Title: nubp-1, Cytosolic Fe-S cluster assembly factor NUBP1 homolog in Caenorhabditis elegans

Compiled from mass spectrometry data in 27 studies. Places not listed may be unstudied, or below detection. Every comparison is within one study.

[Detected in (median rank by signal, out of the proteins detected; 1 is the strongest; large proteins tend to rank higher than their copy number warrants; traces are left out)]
* whole body [rank 1400 of 5100 (7 studies, 860 to 1700)]
* whole organism [rank 1500 of 4100 (6 studies, 300 to 2600)]
* whole animal [rank 1600 of 4700 (4 studies, 830 to 2100)]
* embryo [rank 1000 of 1900 (1 study)]
* larva [rank 1400 of 3300 (1 study)]
* dauer larva [rank 1400 of 3100 (1 study)]
* L4 larva [rank 1900 of 6000 (1 study)]
* adult worm [rank 1100 of 1900 (1 study)]
* whole worm [rank 970 of 1400 (1 study)]
* gravid adult [rank 1600 of 3400 (1 study)]
* young adult [rank 2200 of 5200 (2 studies, 1700 to 2800)]
* gonad [rank 1600 of 2500 (1 study)]

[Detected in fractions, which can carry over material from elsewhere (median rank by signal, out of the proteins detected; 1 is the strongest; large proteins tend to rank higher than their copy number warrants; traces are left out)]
* L4 larva, mitochondria [rank 1100 of 5900 (1 study)]

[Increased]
* single whole adult Caenorhabditis elegans worms | adult day 10 vs adult day 1 | 2-fold (n=10)
* single whole adult Caenorhabditis elegans worms | adult day 5 vs adult day 1 | 1.8-fold (n=11)
* whole adult Caenorhabditis elegans worms fed E. coli HT115 | tif-1A RNAi vs control RNAi at adult day 12 | 1.6-fold (n=5)

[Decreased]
* insoluble fraction of lysate from non-synchronized hsp-17 deletion Caenorhabditis elegans heated at 37 °C | added Sip1 vs no added chaperone | 1.9-fold (n=4)

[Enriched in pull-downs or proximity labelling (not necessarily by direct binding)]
* antiserum co-immunoprecipitations from lysate of mixed-stage Caenorhabditis elegans worms | Sip1 pull-down vs pre-immune serum control, at 20 °C | 2.3-fold (n=3)
* streptavidin pull-downs from young adult Caenorhabditis elegans with transgenes expressed in body wall muscle | UNC-45-miniTurbo proximity labelling vs UNC-45-FLAG negative control | quantified only in UNC-45 miniTurbo (n=5)
* streptavidin pull-downs from young adult Caenorhabditis elegans with transgenes expressed in body wall muscle | UNC-45-miniTurbo proximity labelling vs muscle cytosolic TurboID | quantified only in UNC-45 miniTurbo (n=5)